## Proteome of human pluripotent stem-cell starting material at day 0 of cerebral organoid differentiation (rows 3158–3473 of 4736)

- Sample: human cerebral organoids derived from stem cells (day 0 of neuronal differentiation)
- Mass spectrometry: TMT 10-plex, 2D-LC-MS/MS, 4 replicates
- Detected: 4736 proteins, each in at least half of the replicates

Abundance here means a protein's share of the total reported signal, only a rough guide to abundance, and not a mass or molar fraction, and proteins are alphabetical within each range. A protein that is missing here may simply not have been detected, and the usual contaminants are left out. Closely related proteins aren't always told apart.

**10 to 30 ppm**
- AACS (Acetoacetyl-CoA synthetase)
- ABCB7 (Iron-sulfur clusters transporter ABCB7, mitochondrial)
- ABCF3 (ATP-binding cassette sub-family F member 3)
- ACOT1/ACOT2 (Acyl-coenzyme A thioesterase 1)
- ACTR1B (Beta-centractin)
- ADA (Adenosine deaminase)
- ADAMTS3 (A disintegrin and metalloproteinase with thrombospondin motifs 3)
- ADGRL3 (Latrophilin-3)
- ADO (2-aminoethanethiol dioxygenase)
- AFG2A (ATPase family gene 2 protein homolog A)
- AKAP1 (A-kinase anchor protein 1, mitochondrial)
- AKAP17A (A-kinase anchor protein 17A)
- ALKBH5 (RNA demethylase ALKBH5)
- ANXA11 (Annexin A11)
- ANXA3 (Annexin A3)
- ANXA4 (Annexin A4)
- AP3B2 (AP-3 complex subunit beta-2)
- APBB1 (Amyloid beta precursor protein binding family B member 1)
- APPL2 (DCC-interacting protein 13-beta)
- ARHGAP12 (Rho GTPase-activating protein 12)
- ARHGEF12 (Rho guanine nucleotide exchange factor 12)
- ARIH1 (E3 ubiquitin-protein ligase ARIH1)
- ARIH2 (E3 ubiquitin-protein ligase ARIH2)
- ARL15 (ADP-ribosylation factor-like protein 15)
- ARMC8 (Armadillo repeat-containing protein 8)
- ARPC1A (Actin-related protein 2/3 complex subunit 1A)
- ASAP2 (Arf-GAP with SH3 domain, ANK repeat and PH domain-containing protein 2)
- ASRGL1 (Isoaspartyl peptidase/L-asparaginase)
- ATP8A1 (Phospholipid-transporting ATPase IA)
- BCAN (Brevican core protein)
- BIN1 (Myc box-dependent-interacting protein 1)
- BLOC1S1 (Biogenesis of lysosome-related organelles complex 1 subunit 1)
- BNIP1 (Vesicle transport protein SEC20)
- BOD1 (Biorientation of chromosomes in cell division protein 1)
- BTF3 (Transcription factor BTF3)
- BTF3L4 (Transcription factor BTF3 homolog 4)
- C12orf57 (Protein C10)
- C2CD5 (C2 domain-containing protein 5)
- CCDC22 (Coiled-coil domain-containing protein 22)
- CCDC90B (Coiled-coil domain-containing protein 90B, mitochondrial)
- CCZ1B/CCZ1 (Vacuolar fusion protein CCZ1 homolog B)
- CD44 (CD44 antigen)
- CDC42BPA (Serine/threonine-protein kinase MRCK alpha)
- CDIPT (CDP-diacylglycerol--inositol 3-phosphatidyltransferase)
- CDK16 (Cyclin-dependent kinase 16)
- CECR2 (Chromatin remodeling regulator CECR2)
- CENPVL2/CENPVL1/CENPVL3 (Centromere protein V-like protein 2)
- CERS2 (Ceramide synthase 2)
- CERS6 (Ceramide synthase 6)
- CFDP1 (Craniofacial development protein 1)
- CHCHD6 (MICOS complex subunit MIC25)
- CHD3 (Chromodomain-helicase-DNA-binding protein 3)
- CHEK2 (Serine/threonine-protein kinase Chk2)
- CHMP1A (Charged multivesicular body protein 1a)
- CHMP7 (Charged multivesicular body protein 7)
- CIAO2B (Cytosolic iron-sulfur assembly component 2B)
- CLCN6 (H(+)/Cl(-) exchange transporter 6)
- CLK1 (Dual specificity protein kinase CLK1)
- CLSTN1 (Calsyntenin-1)
- CNRIP1 (CB1 cannabinoid receptor-interacting protein 1)
- COG4 (Conserved oligomeric Golgi complex subunit 4)
- COMMD9 (COMM domain-containing protein 9)
- CREB1/ATF1 (Cyclic AMP-responsive element-binding protein 1)
- CSNK1G3/CSNK1G2/CSNK1G1 (Casein kinase I isoform gamma-3)
- CTDP1 (RNA polymerase II subunit A C-terminal domain phosphatase)
- CTTNBP2NL (CTTNBP2 N-terminal-like protein)
- CUX1 (Protein CASP)
- CYB5R1 (NADH-cytochrome b5 reductase 1)
- DACH1 (Dachshund homolog 1)
- DCAF1 (DDB1- and CUL4-associated factor 1)
- DCUN1D1 (DCN1-like protein 1)
- DDX51 (ATP-dependent RNA helicase DDX51)
- DHX29 (ATP-dependent RNA helicase DHX29)
- DMAC2L (ATP synthase subunit s, mitochondrial)
- DNPEP (Aspartyl aminopeptidase)
- DOCK1 (Dedicator of cytokinesis protein 1)
- DOHH (Deoxyhypusine hydroxylase)
- DPH5 (Diphthine methyl ester synthase)
- DPY19L1 (Protein C-mannosyl-transferase DPY19L1)
- DYNC2H1 (Cytoplasmic dynein 2 heavy chain 1)
- EEFSEC (Selenocysteine-specific elongation factor)
- ELAC2 (Zinc phosphodiesterase ELAC protein 2)
- ELMO2 (Engulfment and cell motility protein 2)
- ENO3 (Beta-enolase)
- ENSA (Alpha-endosulfine)
- EP300 (Histone acetyltransferase p300)
- EPPK1 (Epiplakin)
- ERCC2 (General transcription and DNA repair factor IIH helicase subunit XPD)
- ERI3 (ERI1 exoribonuclease 3)
- ERMP1 (Endoplasmic reticulum metallopeptidase 1)
- ETFDH (Electron transfer flavoprotein-ubiquinone oxidoreductase, mitochondrial)
- EVC (EvC complex member EVC)
- EXOSC2 (Exosome complex component RRP4)
- EXOSC6 (Exosome complex component MTR3)
- EXOSC8 (Exosome complex component RRP43)
- FAM114A2 (Protein FAM114A2)
- FAM177A1 (Protein FAM177A1)
- FAM50A (Protein FAM50A)
- FGF13 (Fibroblast growth factor 13)
- FGF2 (Fibroblast growth factor 2)
- FKBP9 (Peptidyl-prolyl cis-trans isomerase FKBP9)
- FNDC3A (Fibronectin type-III domain-containing protein 3A)
- FOCAD (Focadhesin)
- FOXK1 (Forkhead box protein K1)
- FRYL (Protein furry homolog-like)
- FZD2/FZD7 (Frizzled-2)
- GCLC (Glutamate--cysteine ligase catalytic subunit)
- GFRA1 (GDNF family receptor alpha-1)
- GHITM (Growth hormone-inducible transmembrane protein)
- GLE1 (mRNA export factor GLE1)
- GLTP (Glycolipid transfer protein)
- GNAI1 (Guanine nucleotide-binding protein G(i) subunit alpha-1)
- GOLGA4 (Golgin subfamily A member 4)
- GOLGA5 (Golgin subfamily A member 5)
- GPX7 (Glutathione peroxidase 7)
- GRAMD1A (Protein Aster-A)
- GRN (Progranulin)
- GSPT2 (Eukaryotic peptide chain release factor GTP-binding subunit ERF3B)
- GTF2B (Transcription initiation factor IIB)
- GTPBP10 (GTP-binding protein 10)
- GUK1 (Guanylate kinase)
- GXYLT1 (Glucoside xylosyltransferase 1)
- HAX1 (HCLS1-associated protein X-1)
- HGH1 (Protein HGH1 homolog)
- HIGD1A (HIG1 domain family member 1A, mitochondrial)
- HMGCL (Hydroxymethylglutaryl-CoA lyase, mitochondrial)
- HSBP1 (Heat shock factor-binding protein 1)
- HSPA2 (Heat shock-related 70 kDa protein 2)
- IGSF8 (Immunoglobulin superfamily member 8)
- IMP3 (U3 small nucleolar ribonucleoprotein protein IMP3)
- INTS11 (Integrator complex subunit 11)
- INTS4 (Integrator complex subunit 4)
- INTS5 (Integrator complex subunit 5)
- INTS7 (Integrator complex subunit 7)
- ISLR2 (Immunoglobulin superfamily containing leucine-rich repeat protein 2)
- ITM2B (Integral membrane protein 2B)
- ITM2C (Integral membrane protein 2C)
- ITPK1 (Inositol-tetrakisphosphate 1-kinase)
- JAM3 (Junctional adhesion molecule C)
- KAT8 (Histone acetyltransferase KAT8)
- KATNAL1 (Katanin p60 ATPase-containing subunit A-like 1)
- KIF21B (Kinesin-like protein KIF21B)
- KRAS (GTPase KRas)
- LGALSL (Galectin-related protein)
- LGMN (Legumain)
- LMF2 (Lipase maturation factor 2)
- LRP2 (Low-density lipoprotein receptor-related protein 2)
- LUC7L (Putative RNA-binding protein Luc7-like 1)
- M6PR (Cation-dependent mannose-6-phosphate receptor)
- MAGED4 (Melanoma-associated antigen D4)
- MANBA (Beta-mannosidase)
- MAOA (Amine oxidase [flavin-containing] A)
- MAP2K4 (Dual specificity mitogen-activated protein kinase kinase 4)
- MAP2K7 (Dual specificity mitogen-activated protein kinase kinase 7)
- MAP4K5 (Mitogen-activated protein kinase kinase kinase kinase 5)
- MARCHF5 (E3 ubiquitin-protein ligase MARCHF5)
- MAU2 (MAU2 chromatid cohesion factor homolog)
- MBLAC2 (Acyl-coenzyme A thioesterase MBLAC2)
- MCCC1 (Methylcrotonoyl-CoA carboxylase subunit alpha, mitochondrial)
- MED14 (Mediator of RNA polymerase II transcription subunit 14)
- METTL13 (eEF1A lysine and N-terminal methyltransferase)
- METTL3 (N(6)-adenosine-methyltransferase catalytic subunit METTL3)
- METTL9 (Protein-L-histidine N-pros-methyltransferase)
- MGME1 (Mitochondrial genome maintenance exonuclease 1)
- MICAL3 ([F-actin]-monooxygenase MICAL3)
- MINPP1 (Multiple inositol polyphosphate phosphatase 1)
- MMAB (Corrinoid adenosyltransferase MMAB)
- MOXD1 (DBH-like monooxygenase protein 1)
- MPDZ (Multiple PDZ domain protein)
- MPP2 (MAGUK p55 subfamily member 2)
- MPRIP (Myosin phosphatase Rho-interacting protein)
- MRPL27 (Large ribosomal subunit protein bL27m)
- MRPL40 (Large ribosomal subunit protein mL40)
- MRPS28 (Small ribosomal subunit protein bS1m)
- MSH3 (DNA mismatch repair protein Msh3)
- MTFR1L (Mitochondrial fission regulator 1-like)
- MTX3 (Metaxin-3)
- MYH1/MYH2 (Myosin-1)
- MYO9B (Unconventional myosin-IXb)
- NAA25 (N-alpha-acetyltransferase 25, NatB auxiliary subunit)
- NAV1 (Neuron navigator 1)
- NCBP3 (Nuclear cap-binding protein subunit 3)
- NCKIPSD (NCK-interacting protein with SH3 domain)
- NCS1 (Neuronal calcium sensor 1)
- NDC80 (Kinetochore protein NDC80 homolog)
- NDUFAF1 (Complex I intermediate-associated protein 30, mitochondrial)
- NDUFAF3 (NADH dehydrogenase [ubiquinone] 1 alpha subcomplex assembly factor 3)
- NDUFB6 (NADH dehydrogenase [ubiquinone] 1 beta subcomplex subunit 6)
- NELFA (Negative elongation factor A)
- NENF (Neudesin)
- NF1 (Neurofibromin)
- NHLRC2 (NHL repeat-containing protein 2)
- NOP16 (Nucleolar protein 16)
- NOP53 (Ribosome biogenesis protein NOP53)
- NT5C (5'(3')-deoxyribonucleotidase, cytosolic type)
- NT5C3A (Cytosolic 5'-nucleotidase 3A)
- NUDT12 (NAD-capped RNA hydrolase NUDT12)
- NUMB (Protein numb homolog)
- OSBPL1A (Oxysterol-binding protein-related protein 1)
- OSBPL9 (Oxysterol-binding protein-related protein 9)
- PACS2 (Phosphofurin acidic cluster sorting protein 2)
- PACSIN2 (Protein kinase C and casein kinase substrate in neurons protein 2)
- PALLD (Palladin)
- PARD3 (Partitioning defective 3 homolog)
- PARD6B (Partitioning defective 6 homolog beta)
- PCYOX1L (Prenylcysteine oxidase 1-like)
- PCYT2 (Ethanolamine-phosphate cytidylyltransferase)
- PDLIM1 (PDZ and LIM domain protein 1)
- PGK2 (Phosphoglycerate kinase 2)
- PHF2 (Lysine-specific demethylase PHF2)
- PIK3R4 (Phosphoinositide 3-kinase regulatory subunit 4)
- PIMREG (Protein PIMREG)
- PITPNB (Phosphatidylinositol transfer protein beta isoform)
- PLK1 (Serine/threonine-protein kinase PLK1)
- PLXNA2 (Plexin-A2)
- PMM2 (Phosphomannomutase 2)
- PNPLA6 (Patatin-like phospholipase domain-containing protein 6)
- POLR2K (DNA-directed RNA polymerases I, II, and III subunit RPABC4)
- POP1 (Ribonucleases P/MRP protein subunit POP1)
- PPCS (Phosphopantothenate--cysteine ligase)
- PPIE (Peptidyl-prolyl cis-trans isomerase E)
- PPM1A (Protein phosphatase 1A)
- PPOX (Protoporphyrinogen oxidase)
- PPP3CA (Protein phosphatase 3 catalytic subunit alpha)
- PPP4C (Serine/threonine-protein phosphatase 4 catalytic subunit)
- PPP4R1 (Serine/threonine-protein phosphatase 4 regulatory subunit 1)
- PRKCB (Protein kinase C beta type)
- PRODH (Proline dehydrogenase 1, mitochondrial)
- PRPH (Peripherin)
- PRXL2B (Prostamide/prostaglandin F synthase)
- PSMF1 (Proteasome inhibitor PI31 subunit)
- PSMG3 (Proteasome assembly chaperone 3)
- PURA (Transcriptional activator protein Pur-alpha)
- QTRT1 (Queuine tRNA-ribosyltransferase catalytic subunit 1)
- RAB11FIP1 (Rab11 family-interacting protein 1)
- RAB24 (Ras-related protein Rab-24)
- RAB9B (Ras-related protein Rab-9B)
- RABL2B/RABL2A (Rab-like protein 2B)
- RAP1A (Ras-related protein Rap-1A)
- RAPGEF2 (Rap guanine nucleotide exchange factor 2)
- RARS2 (Probable arginine--tRNA ligase, mitochondrial)
- RBM6 (RNA-binding protein 6)
- RDH14 (Retinol dehydrogenase 14)
- REEP5 (Receptor expression-enhancing protein 5)
- RELCH (RAB11-binding protein RELCH)
- RETREG3 (Reticulophagy regulator 3)
- RMND1 (Required for meiotic nuclear division protein 1 homolog)
- RPAP1 (RNA polymerase II-associated protein 1)
- RPRD2 (Regulation of nuclear pre-mRNA domain-containing protein 2)
- RRM2 (Ribonucleoside-diphosphate reductase subunit M2)
- RRP8 (Ribosomal RNA-processing protein 8)
- RSU1 (Ras suppressor protein 1)
- SCAMP3 (Secretory carrier-associated membrane protein 3)
- SCAMP5 (Secretory carrier-associated membrane protein 5)
- SCML2 (Sex comb on midleg-like protein 2)
- SELENBP1 (Methanethiol oxidase)
- SH3GL2 (Endophilin-A1)
- SHPK (Sedoheptulokinase)
- SLC25A17 (Peroxisomal membrane protein PMP34)
- SLC35A4 (SLC35A4 upstream open reading frame protein)
- SLFN5 (Schlafen family member 5)
- SMC5 (Structural maintenance of chromosomes protein 5)
- SMC6 (Structural maintenance of chromosomes protein 6)
- SMN1 (Survival motor neuron protein)
- SPEN (Msx2-interacting protein)
- SPRYD4 (SPRY domain-containing protein 4)
- SPTLC2 (Serine palmitoyltransferase 2)
- SQSTM1 (Sequestosome-1)
- SRBD1 (S1 RNA-binding domain-containing protein 1)
- SREK1 (Splicing regulatory glutamine/lysine-rich protein 1)
- SRPK1 (SRSF protein kinase 1)
- STAG1 (Cohesin subunit SA-1)
- STIM1 (Stromal interaction molecule 1)
- STK4 (Serine/threonine-protein kinase 4)
- STMN2 (Stathmin-2)
- STX4 (Syntaxin-4)
- SUPT4H1 (Transcription elongation factor SPT4)
- SUPV3L1 (ATP-dependent RNA helicase SUPV3L1, mitochondrial)
- SYN2 (Synapsin-2)
- TAB1 (TGF-beta-activated kinase 1 and MAP3K7-binding protein 1)
- TAF9B/TAF9 (Transcription initiation factor TFIID subunit 9B)
- TATDN2 (3'-5' RNA nuclease TATDN2)
- TCEA1 (Transcription elongation factor A protein 1)
- TCEAL4/TCEAL2 (Transcription elongation factor A protein-like 4)
- TENM3 (Teneurin-3)
- THNSL1 (Threonine synthase-like 1)
- THOC7 (THO complex subunit 7)
- THSD7A (Thrombospondin type-1 domain-containing protein 7A)
- TMEM245 (Transmembrane protein 245)
- TMEM259 (Membralin)
- TMEM35A (Novel acetylcholine receptor chaperone)
- TNKS1BP1 (182 kDa tankyrase-1-binding protein)
- TRAPPC1 (Trafficking protein particle complex subunit 1)
- TRIM3 (Tripartite motif-containing protein 3)
- TRMT1 (tRNA (guanine(26)-N(2))-dimethyltransferase)
- TTC38 (Tetratricopeptide repeat protein 38)
- TUBGCP3 (Gamma-tubulin complex component 3)
- UBE4B (Ubiquitin conjugation factor E4 B)
- UROD (Uroporphyrinogen decarboxylase)
- VIPAS39 (Spermatogenesis-defective protein 39 homolog)
- VKORC1 (Vitamin K epoxide reductase complex subunit 1)
- VPS11 (Vacuolar protein sorting-associated protein 11 homolog)
- VPS13A (Intermembrane lipid transfer protein VPS13A)
- VPS16 (Vacuolar protein sorting-associated protein 16 homolog)
- VPS53 (Vacuolar protein sorting-associated protein 53 homolog)
- VTI1B (Vesicle transport through interaction with t-SNAREs homolog 1B)
- WAPL (Wings apart-like protein homolog)
- WASHC4 (WASH complex subunit 4)
- WDR48 (WD repeat-containing protein 48)
- WDR7 (WD repeat-containing protein 7)
- XRN1 (5'-3' exoribonuclease 1)
- YIPF4 (Protein YIPF4)
- ZC3H4 (Zinc finger CCCH domain-containing protein 4)
- ZFTRAF1 (Zinc finger TRAF-type-containing protein 1)
- ZMAT2 (Zinc finger matrin-type protein 2)
- ZNF521 (Zinc finger protein 521)